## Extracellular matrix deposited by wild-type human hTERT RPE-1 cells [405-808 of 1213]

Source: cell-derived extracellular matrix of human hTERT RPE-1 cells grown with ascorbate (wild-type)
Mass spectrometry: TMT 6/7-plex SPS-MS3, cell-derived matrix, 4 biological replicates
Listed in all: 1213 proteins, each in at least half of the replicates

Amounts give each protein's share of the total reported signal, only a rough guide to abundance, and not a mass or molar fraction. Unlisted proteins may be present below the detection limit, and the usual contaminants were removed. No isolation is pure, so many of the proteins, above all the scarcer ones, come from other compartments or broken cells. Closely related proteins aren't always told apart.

405. A0A140VJT8 Ribonuclease inhibitor | 0.033%
406. PCBP1 | 0.033%
407. A8K329 cDNA FLJ76656, highly similar to Homo sapiens scaffold attachment factor B (SAFB), mRNA | 0.033%, seen in 3 of 4
408. GNG12 | 0.033%
409. A8K088 RNA helicase | 0.033%, seen in 2 of 4
410. GNAI3 | 0.033%
411. TNFRSF11B | 0.033%, seen in 3 of 4
412. PTBP1 | 0.033%
413. SNAP23 | 0.033%, seen in 3 of 4
414. HEL-S-99n | 0.033%
415. RRAS2 | 0.033%
416. B3KNB4 cDNA FLJ14168 fis, clone NT2RP2001440, highly similar to 14-3-3 protein gamma | 0.032%, seen in 3 of 4
417. Q59EF6 Calcium-activated neutral proteinase 2 | 0.032%
418. LACTB | 0.032%, seen in 3 of 4
419. SNRNP200 | 0.032%, seen in 3 of 4
420. Q59H77 T-complex protein 1 subunit gamma | 0.032%
421. NONO | 0.032%
422. B4DNB9 AP-2 complex subunit mu | 0.032%
423. MACF1 | 0.032%, seen in 3 of 4
424. A1KY36 Cell proliferation-inducing protein 41 | 0.031%
425. ITGB5 | 0.031%
426. SLTM | 0.031%, seen in 3 of 4
427. ITGA5 | 0.031%
428. CAPZA2 | 0.031%, seen in 3 of 4
429. B2RBS8 cDNA, FLJ95666, highly similar to Homo sapiens albumin (ALB), mRNA | 0.03%, seen in 3 of 4
430. RTN4 | 0.03%
431. COX2 | 0.03%
432. PGAM1 | 0.03%
433. ANGPTL4 | 0.03%
434. KLKB1 | 0.03%
435. PPIB | 0.03%, seen in 3 of 4
436. NEXN | 0.03%, seen in 2 of 4
437. VARS | 0.03%
438. RECQL | 0.029%
439. GPC6 | 0.029%, seen in 3 of 4
440. CNN2 | 0.029%
441. B0AZQ4 Structural maintenance of chromosomes protein | 0.029%, seen in 3 of 4
442. ACLY | 0.029%
443. TOP1 | 0.029%, seen in 3 of 4
444. HSPB1 | 0.028%
445. B2RE43 cDNA, FLJ96916, highly similar to Homo sapiens netrin 4 (NTN4), mRNA | 0.028%
446. GLG1 | 0.028%
447. SMARCA1 | 0.028%
448. HEL-S-68p | 0.028%
449. MTDH | 0.028%, seen in 3 of 4
450. PGRMC2 | 0.028%
451. SFRS3 | 0.028%
452. GJA1 | 0.028%, seen in 2 of 4
453. DDOST | 0.028%
454. GNAQ | 0.028%, seen in 2 of 4
455. COL3A1 | 0.028%, seen in 3 of 4
456. HNRNPDL | 0.028%, seen in 3 of 4
457. HMGN2 | 0.027%, seen in 3 of 4
458. SEMA3A | 0.027%
459. HEL-S-100n | 0.027%
460. B4E1U9 Cell division control protein 42 homolog | 0.027%
461. B2RDY9 Adenylyl cyclase-associated protein | 0.027%
462. RAB5C | 0.027%
463. CD47 | 0.027%
464. COPB1 | 0.027%
465. UGDH | 0.027%
466. CLTA | 0.027%
467. Q59FF0 100 kDa coactivator | 0.026%, seen in 3 of 4
468. AP3B1 | 0.026%, seen in 3 of 4
469. TMED9 | 0.026%
470. CCBE1 | 0.026%
471. A0A140GPP7 Prolyl endopeptidase FAP | 0.026%, seen in 3 of 4
472. SRP68 | 0.026%
473. ANXA1 | 0.026%
474. B2R9T9 cDNA, FLJ94551 | 0.026%
475. RPS29 | 0.026%
476. SRP14 | 0.026%
477. B2R8R5 cDNA, FLJ94025, highly similar to Homo sapiens tripartite motif-containing 28 (TRIM28), mRNA | 0.026%
478. LYZ | 0.025%
479. TROVE2 | 0.025%
480. NOP58 | 0.025%, seen in 2 of 4
481. B2RE46 Dolichyl-diphosphooligosaccharide--protein glycosyltransferase subunit 2 | 0.025%, seen in 3 of 4
482. NDUFC2 | 0.025%, seen in 3 of 4
483. RPL36 | 0.025%
484. HDLBP | 0.025%, seen in 3 of 4
485. Q14473 GLOBIN domain-containing protein | 0.025%, seen in 3 of 4
486. HEL-S-69 | 0.025%
487. SEPTIN2 | 0.025%, seen in 3 of 4
488. CSNK1G1 | 0.025%
489. SNED1 | 0.025%, seen in 3 of 4
490. SULF1 | 0.025%, seen in 3 of 4
491. SERBP1 | 0.025%, seen in 3 of 4
492. RAB10 | 0.024%
493. RUVBL2 | 0.024%, seen in 3 of 4
494. NDUFB10 | 0.024%, seen in 3 of 4
495. AHCTF1 | 0.024%, seen in 3 of 4
496. IKBIP | 0.024%, seen in 3 of 4
497. HM13 | 0.024%
498. PDIA4 | 0.024%, seen in 2 of 4
499. CANX | 0.024%
500. GNL3 | 0.024%
501. ATP5F1D | 0.024%
502. RPS26 | 0.023%
503. YWHAE/FAM22A | 0.023%
504. YWHAZ | 0.023%
505. A0A384N5Z8 Epididymis secretory sperm binding protein | 0.023%
506. Q2XQU9 FHL2 isoform 5 | 0.023%, seen in 2 of 4
507. A0A384MTY2 Epididymis secretory sperm binding protein | 0.023%
508. MDH2 | 0.023%
509. A8K7F6 RNA helicase | 0.023%, seen in 2 of 4
510. A8K800 Ribosome biogenesis protein RPF2 homolog | 0.023%, seen in 3 of 4
511. A8K4W2 ATP synthase F(0) complex subunit B1, mitochondrial | 0.023%, seen in 3 of 4
512. AKR1B1 | 0.023%
513. TOMM20 | 0.023%, seen in 2 of 4
514. B2R6V9 cDNA, FLJ93141, highly similar to Homo sapiens coagulation factor XIII, A1 polypeptide (F13A1), mRNA | 0.023%, seen in 3 of 4
515. GAS6 | 0.023%, seen in 3 of 4
516. SMCHD1 | 0.023%, seen in 3 of 4
517. EEF1D | 0.023%, seen in 3 of 4
518. PRPF8 | 0.022%, seen in 3 of 4
519. B2R774 cDNA, FLJ93313, highly similar to Homo sapiens lectin, mannose-binding, 1 (LMAN1), mRNA | 0.022%
520. B7Z6M0 Peptidylprolyl isomerase | 0.022%, seen in 2 of 4
521. B4DJ30 cDNA FLJ61290, highly similar to Neutral alpha-glucosidase AB | 0.022%
522. A8K3H8 cDNA FLJ77680, highly similar to Homo sapiens protein phosphatase 2 (formerly 2A), regulatory subunit A (PR 65), alpha isoform (PPP2R1A), mRNA | 0.022%
523. EFR3A | 0.022%, seen in 3 of 4
524. IDH2 | 0.022%
525. AHCY | 0.022%
526. HMGN4 | 0.022%, seen in 3 of 4
527. SERPINE2 | 0.022%
528. TUBA4A | 0.022%
529. OGDH | 0.022%, seen in 3 of 4
530. SNU13 | 0.022%
531. ATP5PO | 0.021%
532. B3KNH9 cDNA FLJ14643 fis, clone NT2RP2001597, weakly similar to RYANODINE RECEPTOR, CARDIAC MUSCLE | 0.021%, seen in 3 of 4
533. ZNF512 | 0.021%, seen in 2 of 4
534. TMEM43 | 0.021%, seen in 2 of 4
535. GNB4 | 0.021%, seen in 2 of 4
536. A8K556 cDNA FLJ78217 | 0.021%
537. SPECC1 | 0.021%, seen in 2 of 4
538. RUVBL1 | 0.021%, seen in 3 of 4
539. B2R5M9 Procollagen-lysine 5-dioxygenase | 0.021%, seen in 3 of 4
540. A0A140VJM0 Testicular tissue protein Li 96 | 0.021%
541. DLST | 0.021%, seen in 3 of 4
542. PLS3 | 0.021%, seen in 3 of 4
543. LMO7 | 0.021%, seen in 2 of 4
544. TMEM201 | 0.021%, seen in 3 of 4
545. COX4I1 | 0.021%, seen in 3 of 4
546. PGD | 0.02%, seen in 3 of 4
547. GNAI1 | 0.02%
548. SMC1L1 | 0.02%, seen in 2 of 4
549. ADAMTSL4 | 0.02%
550. B3KXY9 Hexokinase | 0.02%
551. FAU | 0.02%
552. APMAP | 0.02%
553. RFTN1 | 0.02%, seen in 2 of 4
554. ACTR1A | 0.02%
555. NDUFA4 | 0.02%, seen in 3 of 4
556. EBNA1BP2 | 0.02%, seen in 3 of 4
557. B4DNE1 cDNA FLJ52708, highly similar to Basigin | 0.02%, seen in 3 of 4
558. COX5A | 0.02%, seen in 3 of 4
559. RBM28 | 0.019%, seen in 3 of 4
560. NOP16 | 0.019%
561. B2R7M3 Aminoacyl tRNA synthase complex-interacting multifunctional protein 2 | 0.019%
562. PLOD2 | 0.019%
563. YWHAQ | 0.019%
564. NCEH1 | 0.019%
565. Q59F66 RNA helicase | 0.019%, seen in 3 of 4
566. SF3B1 | 0.019%
567. ELAVL1 | 0.019%
568. S100A6 | 0.019%
569. B2R6P3 Matrix metalloproteinase-14 | 0.019%
570. B3KWV6 Cytoplasmic FMR1-interacting protein | 0.019%, seen in 3 of 4
571. B4DEA8 cDNA FLJ56425, highly similar to Very-long-chain specific acyl-CoAdehydrogenase, mitochondrial | 0.019%
572. PSMD3 | 0.018%
573. RAB14 | 0.018%
574. A0A384NPU5 Epididymis secretory sperm binding protein | 0.018%, seen in 2 of 4
575. C9orf19 | 0.018%
576. Q59E97 Galectin | 0.018%
577. TALDO1 | 0.018%
578. CTNND1 | 0.018%
579. HNRNPH3 | 0.018%, seen in 3 of 4
580. A8K2H4 Cathepsin B | 0.018%, seen in 3 of 4
581. UBE1 | 0.018%
582. STOML2 | 0.017%
583. Q53GS0 Nucleolar GTP-binding protein 1 | 0.017%, seen in 3 of 4
584. A0A140VJK2 Glycerol-3-phosphate dehydrogenase | 0.017%
585. ATL3 | 0.017%, seen in 3 of 4
586. EMD | 0.017%
587. TAGLN2 | 0.017%
588. DDX18 | 0.017%, seen in 2 of 4
589. PLIN3 | 0.017%
590. PFN1 | 0.017%
591. A8KAP3 116 kDa U5 small nuclear ribonucleoprotein component | 0.017%, seen in 2 of 4
592. CPNE3 | 0.017%, seen in 3 of 4
593. A0A291FIZ5 Complex I-75kD | 0.017%
594. LMAN2 | 0.017%, seen in 3 of 4
595. A8K9K6 cDNA FLJ76962, highly similar to Homo sapiens nucleolar protein 5A (56kDa with KKE/D repeat) (NOL5A), mRNA | 0.017%, seen in 3 of 4
596. PSMA6 | 0.017%, seen in 3 of 4
597. B2R8Y9 Tissue factor pathway inhibitor | 0.017%, seen in 3 of 4
598. ATP6V1A | 0.017%
599. MGST3 | 0.017%, seen in 3 of 4
600. PGAM5 | 0.017%, seen in 3 of 4
601. CD151 | 0.017%
602. CAPNS1 | 0.017%, seen in 3 of 4
603. HNRPA1 | 0.017%
604. SEC61B | 0.016%
605. SEC13 | 0.016%
606. PAICS | 0.016%
607. SNRPD2 | 0.016%
608. B2R717 cDNA, FLJ93235, highly similar to Homo sapiens cathepsin L2 (CTSL2), mRNA | 0.016%, seen in 2 of 4
609. GALNT2 | 0.016%, seen in 3 of 4
610. Q59E93 Aminopeptidase | 0.016%, seen in 3 of 4
611. BRIX1 | 0.016%, seen in 2 of 4
612. GFPT1 | 0.016%
613. PODNL1 | 0.016%
614. ETFA | 0.016%, seen in 3 of 4
615. EEF1B2 | 0.016%
616. HLA-C | 0.016%
617. TXN | 0.016%
618. LYN | 0.016%
619. ATP5MG | 0.016%
620. SLC26A2 | 0.016%, seen in 3 of 4
621. CALM2 | 0.016%
622. A0A384N6B9 Epididymis secretory sperm binding protein | 0.016%
623. B4DRS6 Sidoreflexin | 0.015%, seen in 2 of 4
624. ALYREF | 0.015%, seen in 3 of 4
625. DRIP4 | 0.015%
626. IGFBP3 | 0.015%
627. PHIP | 0.015%, seen in 2 of 4
628. PPP1CA | 0.015%, seen in 3 of 4
629. PES1 | 0.015%, seen in 2 of 4
630. PCNT | 0.015%, seen in 3 of 4
631. Q59GX2 Glucose transporter type 1, erythrocyte/brain | 0.015%, seen in 3 of 4
632. A8K8U1 cDNA FLJ77762, highly similar to Homo sapiens cullin-associated and neddylation-dissociated 1 (CAND1), mRNA | 0.015%
633. MBOAT7 | 0.015%, seen in 3 of 4
634. CFAP20 | 0.015%, seen in 3 of 4
635. CHRDL1 | 0.015%, seen in 2 of 4
636. ARSJ | 0.015%, seen in 3 of 4
637. ATP5PD | 0.015%
638. PFKP | 0.015%
639. MTA2 | 0.015%, seen in 3 of 4
640. ODF2 | 0.015%, seen in 3 of 4
641. FARP1 | 0.015%, seen in 3 of 4
642. FMNL3 | 0.015%, seen in 3 of 4
643. OCIAD1 | 0.015%
644. PLCD3 | 0.015%, seen in 2 of 4
645. TMEM214 | 0.014%, seen in 3 of 4
646. hCG_1821276 | 0.014%, seen in 3 of 4
647. HEL-S-129m | 0.014%, seen in 3 of 4
648. SYNE2 | 0.014%, seen in 3 of 4
649. PLAU | 0.014%, seen in 3 of 4
650. GPX8 | 0.014%
651. VPS26A | 0.014%
652. RIF1 | 0.014%, seen in 2 of 4
653. A8K6C9 Insulin-like growth factor II | 0.014%
654. EIF2S2 | 0.014%, seen in 3 of 4
655. SLC16A3 | 0.014%
656. SAP18 | 0.014%, seen in 3 of 4
657. RBM14 | 0.014%
658. DDX3X | 0.014%
659. BUB3 | 0.014%
660. SIPA1L1 | 0.014%, seen in 2 of 4
661. N-PAC | 0.014%, seen in 2 of 4
662. A0A590UK80 Lethal(3)malignant brain tumor-like protein 1 | 0.014%, seen in 3 of 4
663. LAMP1 | 0.014%
664. HSPA1B | 0.014%, seen in 2 of 4
665. MFGE8 | 0.014%
666. ACT | 0.014%, seen in 3 of 4
667. SPCS2 | 0.014%
668. GNA11 | 0.014%, seen in 2 of 4
669. DST | 0.014%, seen in 2 of 4
670. A0A140VK07 Testicular secretory protein Li 7 | 0.014%, seen in 3 of 4
671. ARG1 | 0.013%, seen in 2 of 4
672. ANXA6 | 0.013%, seen in 3 of 4
673. BAZ1B | 0.013%, seen in 2 of 4
674. SF3B2 | 0.013%
675. ARPC5L | 0.013%, seen in 3 of 4
676. B4DZF2 cDNA FLJ59571, highly similar to Eukaryotic translation initiation factor 4gamma 2 | 0.013%, seen in 3 of 4
677. HEATR1 | 0.013%, seen in 3 of 4
678. MRPS11 | 0.013%
679. RPSA | 0.013%
680. PSMD13 | 0.013%, seen in 3 of 4
681. WDR12 | 0.013%, seen in 2 of 4
682. DECR1 | 0.013%, seen in 3 of 4
683. U2AF2 | 0.013%, seen in 3 of 4
684. AP2B1 | 0.013%, seen in 3 of 4
685. RAB7A | 0.013%
686. NACA | 0.013%
687. EIF2S3 | 0.013%, seen in 3 of 4
688. B7Z3K9 Fructose-bisphosphate aldolase | 0.013%, seen in 2 of 4
689. SCARB2 | 0.013%, seen in 3 of 4
690. TFG/ALK | 0.013%, seen in 3 of 4
691. TP53BP1 | 0.013%, seen in 3 of 4
692. A8K806 WD repeat-containing protein 46 | 0.013%, seen in 3 of 4
693. B4DS14 Kinesin light chain | 0.013%, seen in 3 of 4
694. NDUFS3 | 0.013%
695. WDR18 | 0.013%
696. FSCN1 | 0.013%, seen in 2 of 4
697. EEF1E1 | 0.013%, seen in 3 of 4
698. CHMP4B | 0.013%
699. B7Z8W8 Reticulon | 0.013%
700. EIF5A | 0.013%, seen in 3 of 4
701. IGF2BP3 | 0.013%, seen in 3 of 4
702. GPX1 | 0.012%, seen in 3 of 4
703. ATP1A1 | 0.012%, seen in 3 of 4
704. NIBAN2 | 0.012%, seen in 3 of 4
705. RPLP2 | 0.012%, seen in 2 of 4
706. CDCP1 | 0.012%, seen in 2 of 4
707. STT3B | 0.012%, seen in 3 of 4
708. KIF5B | 0.012%, seen in 2 of 4
709. A0A140VJZ1 Ubiquitin carboxyl-terminal hydrolase | 0.012%, seen in 2 of 4
710. RAB2 | 0.012%, seen in 3 of 4
711. SNRPB2 | 0.012%, seen in 3 of 4
712. LASP1 | 0.012%
713. MDH1 | 0.012%, seen in 2 of 4
714. DKFZp686K06110 | 0.012%
715. CYR61 | 0.012%, seen in 3 of 4
716. SRPX | 0.012%
717. VAPB | 0.012%
718. VASP | 0.012%, seen in 3 of 4
719. COX6C | 0.012%, seen in 3 of 4
720. FAM120A | 0.012%
721. ACAT1 | 0.012%, seen in 3 of 4
722. ARF4 | 0.012%, seen in 3 of 4
723. BOP1 | 0.012%, seen in 2 of 4
724. B4DH02 Heat shock 70 kDa protein 4 | 0.012%
725. EIF2S1 | 0.012%
726. Q53HB9 RNA helicase | 0.012%, seen in 3 of 4
727. A0A384MQW4 Epididymis secretory sperm binding protein | 0.012%
728. SRP9 | 0.012%, seen in 2 of 4
729. B3KNC3 Nucleolar complex protein 2 homolog | 0.012%, seen in 3 of 4
730. MAVS | 0.011%, seen in 3 of 4
731. B4DLV7 Rab GDP dissociation inhibitor | 0.011%
732. B2R5H0 Protein S100 | 0.011%
733. PRSS12 | 0.011%
734. SUCLG2 | 0.011%, seen in 2 of 4
735. VPS13D | 0.011%, seen in 2 of 4
736. PSMD1 | 0.011%, seen in 3 of 4
737. EHMT1 | 0.011%, seen in 2 of 4
738. Q5U000 Cathepsin X | 0.011%
739. CSE1L | 0.011%
740. PHGDH | 0.011%, seen in 3 of 4
741. KRAS | 0.011%, seen in 2 of 4
742. DCTN1 | 0.011%, seen in 3 of 4
743. PRAF2 | 0.011%
744. DDX27 | 0.011%, seen in 3 of 4
745. A8K3A8 Glutaminyl-tRNA synthetase | 0.011%, seen in 2 of 4
746. RBIS | 0.011%, seen in 3 of 4
747. DECR2 | 0.011%, seen in 2 of 4
748. ALDH18A1 | 0.011%, seen in 3 of 4
749. HACD3 | 0.011%
750. Q59EG8 26S proteasome non-ATPase regulatory subunit 2 | 0.01%, seen in 3 of 4
751. AK3 | 0.01%
752. ATP2B1 | 0.01%, seen in 2 of 4
753. PDHA1 | 0.01%
754. FH | 0.01%, seen in 2 of 4
755. WDR3 | 0.01%, seen in 2 of 4
756. B2R6F5 Protein XRP2 | 0.01%, seen in 2 of 4
757. A0A384NL00 Glucose-6-phosphate 1-dehydrogenase | 0.01%
758. MRPS12 | 0.01%
759. PSMB6 | 0.01%, seen in 3 of 4
760. MAGED2 | 0.01%, seen in 3 of 4
761. B7Z809 C-1-tetrahydrofolate synthase, cytoplasmic | 0.0099%, seen in 3 of 4
762. B2R983 Glutathione-dependent dehydroascorbate reductase | 0.0099%, seen in 3 of 4
763. UBTD1 | 0.0098%, seen in 2 of 4
764. HNRNPF | 0.0098%, seen in 2 of 4
765. CNP | 0.0098%, seen in 3 of 4
766. MRPL34 | 0.0097%
767. FEN1 | 0.0097%, seen in 2 of 4
768. CYB5B | 0.0097%, seen in 3 of 4
769. C5orf24 | 0.0097%, seen in 2 of 4
770. TPM3 | 0.0097%, seen in 2 of 4
771. BTF3 | 0.0096%, seen in 2 of 4
772. RPS12 | 0.0096%, seen in 3 of 4
773. CCDC59 | 0.0095%, seen in 3 of 4
774. ZYX | 0.0095%, seen in 2 of 4
775. IGFBP5 | 0.0095%
776. MYO5A | 0.0095%, seen in 2 of 4
777. DKFZp686N02209 | 0.0095%, seen in 3 of 4
778. NNT | 0.0095%
779. hCG_31253 | 0.0094%, seen in 3 of 4
780. CAD | 0.0094%, seen in 3 of 4
781. ECH1 | 0.0094%, seen in 3 of 4
782. CYB5R3 | 0.0094%
783. B4DX78 RNA helicase | 0.0094%, seen in 3 of 4
784. FBN3 | 0.0093%, seen in 3 of 4
785. SEC62 | 0.0093%, seen in 3 of 4
786. TPM3-ROS1 | 0.0091%, seen in 2 of 4
787. CLTB | 0.0091%, seen in 2 of 4
788. C14orf166 | 0.0091%, seen in 3 of 4
789. PSMA3 | 0.0091%, seen in 3 of 4
790. ECHS1 | 0.0091%, seen in 2 of 4
791. KDELR1 | 0.009%, seen in 3 of 4
792. DKFZp686J11235 | 0.009%, seen in 3 of 4
793. RPS27L | 0.009%, seen in 2 of 4
794. RAB18 | 0.009%, seen in 3 of 4
795. CD9 | 0.009%, seen in 3 of 4
796. A8K690 cDNA FLJ76863, highly similar to Homo sapiens stress-induced-phosphoprotein 1 (Hsp70/Hsp90-organizing protein) (STIP1), mRNA | 0.0089%, seen in 2 of 4
797. TPD52L2 | 0.0089%, seen in 3 of 4
798. CD58 | 0.0089%, seen in 2 of 4
799. PKP2 | 0.0089%, seen in 3 of 4
800. SRPRB | 0.0089%, seen in 3 of 4
801. ACOT9 | 0.0088%
802. SEPTIN7 | 0.0088%, seen in 2 of 4
803. SSR4 | 0.0088%, seen in 3 of 4
804. THY1 | 0.0088%, seen in 3 of 4
805. MPRIP | 0.0087%, seen in 3 of 4
806. POSTN | 0.0087%, seen in 2 of 4
807. A0A140VJG8 Catechol O-methyltransferase | 0.0087%, seen in 3 of 4
808. B3KY60 cDNA FLJ16777 fis, clone BRHIP2029567, highly similar to Cell division cycle 5-like protein | 0.0087%, seen in 3 of 4